# OXSM 3-oxoacyl-[acyl-carrier-protein] synthase, mitochondrial in Macaca fascicularis

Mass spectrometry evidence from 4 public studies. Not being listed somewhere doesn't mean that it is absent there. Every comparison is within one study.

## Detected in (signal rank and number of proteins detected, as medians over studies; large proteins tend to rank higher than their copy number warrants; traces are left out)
* sperm — #760 of 1500 (1 study)
* spinal cord — #2400 of 5200 (1 study)
* liver — #2800 of 4300 (1 study)
* cerebral cortex — #3300 of 5300 (1 study)

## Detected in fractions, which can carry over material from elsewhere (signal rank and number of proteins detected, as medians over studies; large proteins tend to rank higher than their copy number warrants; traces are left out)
* cerebral cortex, synaptosomes — #1700 of 7900 (1 study)